## GSN (Gelsolin), Sus scrofa [P20305]

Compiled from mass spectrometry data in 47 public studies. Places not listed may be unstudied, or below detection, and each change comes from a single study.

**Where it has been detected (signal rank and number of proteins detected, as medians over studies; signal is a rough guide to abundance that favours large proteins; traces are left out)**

• stomach pylorus | rank 30 of 3000 (1 study)
• endometrium | rank 39 of 5100 (1 study)
• lung | rank 53 of 6100 (1 study)
• pituitary gland | rank 63 of 6400 (1 study)
• blood plasma | rank 27 of 1000 (1 study)
• cerebrospinal fluid | rank 24 of 740 (1 study)
• bladder urothelium | rank 29 of 490 (1 study)
• cecum | rank 79 of 3500 (1 study)
• pancreatic ductal organoids | rank 130 of 8300 (1 study)
• stomach fundus | rank 70 of 2400 (1 study)
• breast | rank 82 of 2200 (1 study)
• proximal colon | rank 110 of 3500 (1 study)
• vocal fold | rank 83 of 1600 (1 study)
• small intestine submucosa | rank 76 of 1300 (1 study)
• distal colon | rank 120 of 3200 (1 study)
• jejunum | rank 140 of 3500 (1 study)
• glomerulus | rank 98 of 1400 (1 study)
• lung | rank 150 of 2800 (2 studies, 26 to 280)
• duodenum | rank 200 of 3500 (1 study)
• ileum | rank 200 of 3300 (1 study)
• blood serum | rank 62 of 320 (1 study)
• longissimus dorsi muscle | rank 290 of 5100 (1 study)
• fermented sausage (Sus scrofa with Lactococcus lactis) | rank 190 of 1900 (1 study)
• articular cartilage | rank 110 of 520 (1 study)
• heart | rank 240 of 2400 (1 study)
• pancreas | rank 490 of 6500 (2 studies, 470 to 520)
• liver | rank 380 of 3700 (2 studies, 310 to 460)
• jejunum | rank 240 of 1300 (1 study)
• caudate nucleus | rank 500 of 5100 (1 study)
• jejunum (Sus scrofa domesticus with Porcine epidemic diarrhea virus) | rank 270 of 1300 (1 study)
• granulosa cells | rank 500 of 3700 (2 studies, 260 to 740)
• oocytes | rank 420 of 1700 (1 study)
• kidney | rank 620 of 3300 (1 study)
• retina | rank 310 of 630 (2 studies, 240 to 370)
• cerebral cortex | rank 930 of 4600 (1 study)
• anterior pituitary cells | rank 1100 of 6400 (1 study)
• heart left ventricle | rank 910 of 3500 (1 study)
• sperm | rank 1000 of 1800 (1 study)

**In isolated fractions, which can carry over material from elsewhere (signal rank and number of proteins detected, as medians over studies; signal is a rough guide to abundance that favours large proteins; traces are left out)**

• blood serum, depleted of abundant proteins | rank 27 of 390 (1 study)
• blood plasma, depleted of abundant proteins | rank 63 of 1100 (1 study)
• oviductal fluid, extracellular vesicles | rank 37 of 180 (1 study)
• seminal plasma, extracellular vesicles | rank 140 of 1700 (3 studies, 120 to 150)
• breast, decellularized extracellular matrix | rank 160 of 1300 (1 study)
• stomach, decellularized extracellular matrix | rank 84 of 310 (1 study)
• gastric parietal cells, stimulation-associated vesicles | rank 240 of 2400 (1 study)
• gastric parietal cells, tubulovesicles | rank 240 of 2400 (1 study)
• small intestine, decellularized extracellular matrix | rank 170 of 730 (1 study)
• heart, extracellular matrix | rank 140 of 530 (1 study)
• liver, microsomes | rank 340 of 1600 (1 study)
• kidney, cytosol | rank 440 of 1600 (1 study)

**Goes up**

• 360 days vs 60 days of age — backfat of Ningxiang barrow pigs — 1.4-fold (n=3)
• postnatal day 1 vs adult — liver microsomes of Göttingen minipigs — 1.6-fold (n=4)
• gestational day 108 vs adult — liver microsomes of Göttingen minipigs — 1.7-fold (n=4)
• meningitis caused by Streptococcus suis vs healthy — saliva of weaned male Large White piglets — 1.4-fold (n=10)
• Duchenne muscular dystrophy model (DMD exon 52 deletion) vs wild type — skeletal muscle (tibialis cranialis) of 3.5-month-old pigs — 2.3-fold (n=3)
• adult pig vs piglet source tissue — decellularized stomach extracellular matrix from pigs — 3.3-fold (n=3)

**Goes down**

• 6 months vs 0 months old, small-body Lijiang pigs — longissimus dorsi muscle of small-body Lijiang pigs — 1.7-fold (n=3)